Protein abundance in Saccharomyces cerevisiae BY4742 cells grown in synthetic complete medium (rows 1–206 of 2068)

Wild-type BY4742 baker's yeast was grown in synthetic complete (SC) minimal medium to mid-exponential phase. Cells were either kept as controls or briefly exposed to an acute stress, such as a few minutes at 42 °C, and the two groups are pooled here. Lysates were digested with trypsin alone, so this is the protein-abundance readout that accompanies limited-proteolysis experiments, which probe protein structure.

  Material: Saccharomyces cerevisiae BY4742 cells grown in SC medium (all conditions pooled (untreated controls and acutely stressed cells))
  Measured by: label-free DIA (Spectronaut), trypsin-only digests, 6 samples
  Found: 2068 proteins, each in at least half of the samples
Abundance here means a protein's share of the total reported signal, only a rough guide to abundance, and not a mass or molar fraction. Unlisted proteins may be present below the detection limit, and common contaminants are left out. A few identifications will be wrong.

  TDH3, Glyceraldehyde-3-phosphate dehydrogenase 3 [P00359] [66000 ppm]
  ENO2, Enolase 2 [P00925] [49000 ppm]
  TEF1, Elongation factor 1-alpha [P02994] [44000 ppm]
  CDC19, Pyruvate kinase 1 [P00549] [37000 ppm]
  PDC1, Pyruvate decarboxylase isozyme 1 [P06169] [27000 ppm]
  PGK1, Phosphoglycerate kinase [P00560] [25000 ppm]
  FBA1, Fructose-bisphosphate aldolase [P14540] [22000 ppm]
  ADH1, Alcohol dehydrogenase 1 [P00330] [21000 ppm]
  SSA2, Heat shock protein SSA2 [P10592] [17000 ppm]
  SSB2, Ribosome-associated molecular chaperone SSB2 [P40150] [15000 ppm]
  EFT1, Elongation factor 2 [P32324] [15000 ppm]
  GPM1, Phosphoglycerate mutase 1 [P00950] [15000 ppm]
  YEF3, Elongation factor 3A [P16521] [11000 ppm]
  HSC82, ATP-dependent molecular chaperone HSC82 [P15108] [8900 ppm]
  TPI1, Triosephosphate isomerase [P00942] [8500 ppm]
  PMA1, Plasma membrane ATPase 1 [P05030] [7900 ppm]
  RPL8A, Large ribosomal subunit protein eL8A [P17076] [7600 ppm]
  RPL4A, Large ribosomal subunit protein uL4A [P10664] [7600 ppm]
  RPL2B, Large ribosomal subunit protein uL2B [P0CX46] [7500 ppm]
  RPS4B, Small ribosomal subunit protein eS4B [P0CX36] [6800 ppm]
  RPS3, Small ribosomal subunit protein uS3 [P05750] [6300 ppm]
  RPL7A, Large ribosomal subunit protein uL30A [P05737] [6200 ppm]
  RPL3, Large ribosomal subunit protein uL3 [P14126] [6100 ppm]
  MET6, 5-methyltetrahydropteroyltriglutamate--homocysteine methyltransferase [P05694] [6000 ppm]
  RPL13B, Large ribosomal subunit protein eL13B [P40212] [5700 ppm]
  AHP1, Peroxiredoxin AHP1 [P38013] [5700 ppm]
  RPL10, Large ribosomal subunit protein uL16 [P41805] [5600 ppm]
  RPS6A, Small ribosomal subunit protein eS6A [P0CX37] [5500 ppm]
  RPS8A, Small ribosomal subunit protein eS8A [P0CX39] [5300 ppm]
  RPL19A, Large ribosomal subunit protein eL19A [P0CX82] [5300 ppm]
  RPS1B, Small ribosomal subunit protein eS1B [P23248] [5200 ppm]
  RPL12A, Large ribosomal subunit protein uL11A [P0CX53] [5200 ppm]
  RPL27A, Large ribosomal subunit protein eL27A [P0C2H6] [5200 ppm]
  RPS0A, Small ribosomal subunit protein uS2A [P32905] [4800 ppm]
  ASC1, Small ribosomal subunit protein RACK1 [P38011] [4800 ppm]
  FAS2, Fatty acid synthase subunit alpha [P19097] [4700 ppm]
  FAS1, Fatty acid synthase subunit beta [P07149] [4700 ppm]
  RPP0, Large ribosomal subunit protein uL10 [P05317] [4600 ppm]
  RPL17A, Large ribosomal subunit protein uL22A [P05740] [4600 ppm]
  ENO1, Enolase 1 [P00924] [4600 ppm]
  RPS14B, Small ribosomal subunit protein uS11B [P39516] [4600 ppm]
  RPS18B, Small ribosomal subunit protein uS13B [P0CX56] [4500 ppm]
  SAH1, Adenosylhomocysteinase [P39954] [4500 ppm]
  RPS31, Ubiquitin-ribosomal protein eS31 fusion protein [P05759] [4500 ppm]
  RPL5, Large ribosomal subunit protein uL18 [P26321] [4400 ppm]
  RPS7A, Small ribosomal subunit protein eS7A [P26786] [4400 ppm]
  RPS5, Small ribosomal subunit protein uS7 [P26783] [4200 ppm]
  ALD6, Magnesium-activated aldehyde dehydrogenase, cytosolic [P54115] [4100 ppm]
  RPS9B, Small ribosomal subunit protein uS4B [P05755] [4100 ppm]
  PGI1, Glucose-6-phosphate isomerase [P12709] [4100 ppm]
  STM1, Suppressor protein STM1 [P39015] [4000 ppm]
  RPS19A, Small ribosomal subunit protein eS19A [P07280] [4000 ppm]
  TIF1, ATP-dependent RNA helicase eIF4A [P10081] [3800 ppm]
  RPP2B, Large ribosomal subunit protein P2B [P02400] [3800 ppm]
  EFB1, Elongation factor 1-beta [P32471] [3800 ppm]
  RPS17A, Small ribosomal subunit protein eS17A [P02407] [3700 ppm]
  SSE1, Heat shock protein homolog SSE1 [P32589] [3600 ppm]
  RPS24B, Small ribosomal subunit protein eS24B [P0CX32] [3600 ppm]
  ACT1, Actin [P60010] [3600 ppm]
  RPS16A, Small ribosomal subunit protein uS9A [P0CX51] [3500 ppm]
  RPS20, Small ribosomal subunit protein uS10 [P38701] [3500 ppm]
  VMA1, V-type proton ATPase catalytic subunit A [P17255] [3400 ppm]
  SSC1, Import motor subunit, mitochondrial [P0CS90] [3400 ppm]
  RPL32, Large ribosomal subunit protein eL32 [P38061] [3400 ppm]
  ILV5, Ketol-acid reductoisomerase, mitochondrial [P06168] [3400 ppm]
  RPS11B, Small ribosomal subunit protein uS17B [P0CX48] [3400 ppm]
  RPL35A, Large ribosomal subunit protein uL29A [P0CX84] [3400 ppm]
  HXK2, Hexokinase-2 [P04807] [3400 ppm]
  RPS2, Small ribosomal subunit protein uS5 [P25443] [3300 ppm]
  RPL26B, Large ribosomal subunit protein uL24B [P53221] [3200 ppm]
  RPL20B, Large ribosomal subunit protein eL20B [P0CX24] [3200 ppm]
  RPL18A, Large ribosomal subunit protein eL18A [P0CX49] [3200 ppm]
  ZEO1, Protein ZEO1 [Q08245] [3100 ppm]
  TSA1, Peroxiredoxin TSA1 [P34760] [3000 ppm]
  RPL28, Large ribosomal subunit protein uL15 [P02406] [2900 ppm]
  SOD1, Superoxide dismutase [Cu-Zn] [P00445] [2900 ppm]
  RPL11A, Large ribosomal subunit protein uL5A [P0C0W9] [2900 ppm]
  RPL43A, Large ribosomal subunit protein eL43A [P0CX25] [2800 ppm]
  SUB2, ATP-dependent RNA helicase SUB2 [Q07478] [2800 ppm]
  RPS12, Small ribosomal subunit protein eS12 [P48589] [2800 ppm]
  RPL9A, Large ribosomal subunit protein uL6A [P05738] [2800 ppm]
  RPL1A, Large ribosomal subunit protein uL1A [P0CX43] [2700 ppm]
  IPP1, Inorganic pyrophosphatase [P00817] [2700 ppm]
  RPL36B, Large ribosomal subunit protein eL36B [O14455] [2700 ppm]
  RPS21B, Small ribosomal subunit protein eS21B [Q3E754] [2600 ppm]
  RPL25, Large ribosomal subunit protein uL23 [P04456] [2600 ppm]
  VMA2, V-type proton ATPase subunit B [P16140] [2600 ppm]
  CPR1, Peptidyl-prolyl cis-trans isomerase [P14832] [2600 ppm]
  RPS26A, Small ribosomal subunit protein eS26A [P39938] [2600 ppm]
  RPL6A, Large ribosomal subunit protein eL6A [Q02326] [2600 ppm]
  GPP1, Glycerol-1-phosphate phosphohydrolase 1 [P41277] [2600 ppm]
  BMH1, Protein BMH1 [P29311] [2500 ppm]
  RPL15A, Large ribosomal subunit protein eL15A [P05748] [2500 ppm]
  PFK1, ATP-dependent 6-phosphofructokinase subunit alpha [P16861] [2500 ppm]
  ACC1, Acetyl-CoA carboxylase [Q00955] [2500 ppm]
  RPS15, Small ribosomal subunit protein uS19 [Q01855] [2500 ppm]
  RPS25B, Small ribosomal subunit protein eS25B [P0C0T4] [2400 ppm]
  TKL1, Transketolase 1 [P23254] [2400 ppm]
  RPL16A, Large ribosomal subunit protein uL13A [P26784] [2300 ppm]
  PSA1, Mannose-1-phosphate guanyltransferase [P41940] [2300 ppm]
  PAB1, Polyadenylate-binding protein, cytoplasmic and nuclear [P04147] [2300 ppm]
  RPL23B, Large ribosomal subunit protein uL14B [P0CX42] [2300 ppm]
  TMA19, Translationally-controlled tumor protein homolog [P35691] [2200 ppm]
  SAM2, S-adenosylmethionine synthase 2 [P19358] [2200 ppm]
  RPL21A, Large ribosomal subunit protein eL21A [Q02753] [2200 ppm]
  RPL14A, Large ribosomal subunit protein eL14A [P36105] [2200 ppm]
  RPS28B, Small ribosomal subunit protein eS28B [P0C0X0] [2200 ppm]
  RPL33B, Large ribosomal subunit protein eL33B [P41056] [2100 ppm]
  TY1B-ML2, Transposon Ty1-ML2 Gag-Pol polyprotein [Q03434] [2100 ppm]
  HYP2, Eukaryotic translation initiation factor 5A-1 [P23301] [2000 ppm]
  SSA1, Heat shock protein SSA1 [P10591] [2000 ppm]
  GND1, 6-phosphogluconate dehydrogenase, decarboxylating 1 [P38720] [2000 ppm]
  SSZ1, Ribosome-associated complex subunit SSZ1 [P38788] [2000 ppm]
  RPL24B, Large ribosomal subunit protein eL24B [P24000] [2000 ppm]
  TEF4, Elongation factor 1-gamma 2 [P36008] [1900 ppm]
  RPL31B, Large ribosomal subunit protein eL31B [P0C2H9] [1900 ppm]
  PFK2, ATP-dependent 6-phosphofructokinase subunit beta [P16862] [1900 ppm]
  RPS13, Small ribosomal subunit protein uS15 [P05756] [1900 ppm]
  HSP60, Heat shock protein 60, mitochondrial [P19882] [1900 ppm]
  TDH2, Glyceraldehyde-3-phosphate dehydrogenase 2 [P00358] [1900 ppm]
  RPS23B, Small ribosomal subunit protein uS12B [P0CX30] [1800 ppm]
  RPL38, Large ribosomal subunit protein eL38 [P49167] [1800 ppm]
  CYS4, Cystathionine beta-synthase [P32582] [1700 ppm]
  CDC60, Leucine--tRNA ligase, cytoplasmic [P26637] [1700 ppm]
  SHM2, Serine hydroxymethyltransferase, cytosolic [P37291] [1700 ppm]
  URA2, Multifunctional protein URA2 [P07259] [1700 ppm]
  RPL34B, Large ribosomal subunit protein eL34B [P40525] [1600 ppm]
  RPS22A, Small ribosomal subunit protein uS8A [P0C0W1] [1600 ppm]
  RPS10B, Small ribosomal subunit protein eS10B [P46784] [1600 ppm]
  RPP2A, Large ribosomal subunit protein P2A [P05319] [1500 ppm]
  SES1, Serine--tRNA ligase, cytoplasmic [P07284] [1500 ppm]
  RPL16B, Large ribosomal subunit protein uL13B [P26785] [1500 ppm]
  KRS1, Lysine--tRNA ligase, cytoplasmic [P15180] [1400 ppm]
  PIL1, Sphingolipid long chain base-responsive protein PIL1 [P53252] [1400 ppm]
  ILS1, Isoleucine--tRNA ligase, cytoplasmic [P09436] [1400 ppm]
  ADK1, Adenylate kinase [P07170] [1400 ppm]
  GRS1, Glycine--tRNA ligase 1, mitochondrial [P38088] [1400 ppm]
  SCP160, Protein SCP160 [P06105] [1400 ppm]
  EGD1, Nascent polypeptide-associated complex subunit beta-1 [Q02642] [1400 ppm]
  TIF3, Eukaryotic translation initiation factor 4B [P34167] [1400 ppm]
  GUS1, Glutamate--tRNA ligase, cytoplasmic [P46655] [1400 ppm]
  ALA1, Alanine--tRNA ligase, mitochondrial [P40825] [1300 ppm]
  CDC48, Cell division control protein 48 [P25694] [1300 ppm]
  DED1, ATP-dependent RNA helicase DED1 [P06634] [1300 ppm]
  RPP1A, Large ribosomal subunit protein P1A [P05318] [1300 ppm]
  TAL1, Transaldolase [P15019] [1300 ppm]
  HTB2, Histone H2B.2 [P02294] [1300 ppm]
  HTA1, Histone H2A.1 [P04911] [1300 ppm]
  RPS27A, Small ribosomal subunit protein eS27A [P35997] [1200 ppm]
  CYS3, Cystathionine gamma-lyase [P31373] [1200 ppm]
  GUA1, GMP synthase [glutamine-hydrolyzing] [P38625] [1200 ppm]
  PDI1, Protein disulfide-isomerase [P17967] [1200 ppm]
  RPL30, Large ribosomal subunit protein eL30 [P14120] [1200 ppm]
  OYE2, NADPH dehydrogenase 2 [Q03558] [1200 ppm]
  OLA1, Obg-like ATPase 1 [P38219] [1200 ppm]
  STI1, Heat shock protein STI1 [P15705] [1200 ppm]
  ADO1, Adenosine kinase [P47143] [1100 ppm]
  ATP2, ATP synthase subunit beta, mitochondrial [P00830] [1100 ppm]
  BFR1, Nuclear segregation protein BFR1 [P38934] [1100 ppm]
  THR4, Threonine synthase [P16120] [1100 ppm]
  VAS1, Valine--tRNA ligase, mitochondrial [P07806] [1100 ppm]
  DPS1, Aspartate--tRNA ligase, cytoplasmic [P04802] [1100 ppm]
  TRX2, Thioredoxin-2 [P22803] [1100 ppm]
  SAM1, S-adenosylmethionine synthase 1 [P10659] [1100 ppm]
  ACO1, Aconitate hydratase, mitochondrial [P19414] [1000 ppm]
  RPS29B, Small ribosomal subunit protein uS14B [P41058] [1000 ppm]
  SEC53, Phosphomannomutase [P07283] [1000 ppm]
  DED81, Asparagine--tRNA ligase, cytoplasmic [P38707] [1000 ppm]
  ZUO1, Zuotin [P32527] [980 ppm]
  GSP2, GTP-binding nuclear protein GSP2/CNR2 [P32836] [960 ppm]
  TPM1, Tropomyosin-1 [P17536] [950 ppm]
  HHF1, Histone H4 [P02309] [950 ppm]
  HOM6, Homoserine dehydrogenase [P31116] [950 ppm]
  NOP1, rRNA 2'-O-methyltransferase fibrillarin [P15646] [940 ppm]
  HSP82, ATP-dependent molecular chaperone HSP82 [P02829] [930 ppm]
  KAP123, Importin subunit beta-4 [P40069] [920 ppm]
  YHR020W, Putative proline--tRNA ligase YHR020W [P38708] [920 ppm]
  SSB1, Ribosome-associated molecular chaperone SSB1 [P11484] [910 ppm]
  RPS7B, Small ribosomal subunit protein eS7B [P48164] [900 ppm]
  MMF1, Protein MMF1, mitochondrial [P40185] [900 ppm]
  TRP5, Tryptophan synthase [P00931] [890 ppm]
  ARC1, tRNA-aminoacylation cofactor ARC1 [P46672] [890 ppm]
  FPR1, FK506-binding protein 1 [P20081] [880 ppm]
  KAR2, Endoplasmic reticulum chaperone BiP [P16474] [870 ppm]
  HOM2, Aspartate-semialdehyde dehydrogenase [P13663] [870 ppm]
  IMD3, Inosine-5'-monophosphate dehydrogenase 3 [P50095] [870 ppm]
  RPL22A, Large ribosomal subunit protein eL22A [P05749] [860 ppm]
  TRR1, Thioredoxin reductase 1 [P29509] [850 ppm]
  ATP1, ATP synthase subunit alpha, mitochondrial [P07251] [840 ppm]
  YDJ1, Mitochondrial protein import protein MAS5 [P25491] [830 ppm]
  LEU1, 3-isopropylmalate dehydratase [P07264] [830 ppm]
  THS1, Threonine--tRNA ligase, cytoplasmic [P04801] [830 ppm]
  VMA4, V-type proton ATPase subunit E [P22203] [820 ppm]
  EGD2, Nascent polypeptide-associated complex subunit alpha [P38879] [820 ppm]
  RPL6B, Large ribosomal subunit protein eL6B [P05739] [790 ppm]
  POR1, Non-selective voltage-gated ion channel 1 [P04840] [790 ppm]
  MBF1, Multiprotein-bridging factor 1 [O14467] [790 ppm]
  RPL8B, Large ribosomal subunit protein eL8B [P29453] [780 ppm]
  RPS1A, Small ribosomal subunit protein eS1A [P33442] [770 ppm]
  ILV3, Dihydroxy-acid dehydratase, mitochondrial [P39522] [760 ppm]
  NOP56, Nucleolar protein 56 [Q12460] [750 ppm]
  YDR341C, Arginine--tRNA ligase, cytoplasmic [Q05506] [750 ppm]
  NSR1, Nuclear localization sequence-binding protein [P27476] [740 ppm]
  ACS2, Acetyl-coenzyme A synthetase 2 [P52910] [730 ppm]
  ADE3, C-1-tetrahydrofolate synthase, cytoplasmic [P07245] [710 ppm]
  UBA1, Ubiquitin-activating enzyme E1 1 [P22515] [710 ppm]

Glycolytic and fermentative enzymes (TDH3, ENO2, CDC19, PDC1, PGK1, FBA1, ADH1), together with elongation factor TEF1, lead the list, as expected for yeast fermenting glucose. The Hsp70 chaperones SSA2 and SSB2, elongation factor EFT1, ribosomal proteins and the plasma membrane proton pump PMA1 follow. Values are each protein's percentage share of the total measured intensity, not absolute amounts.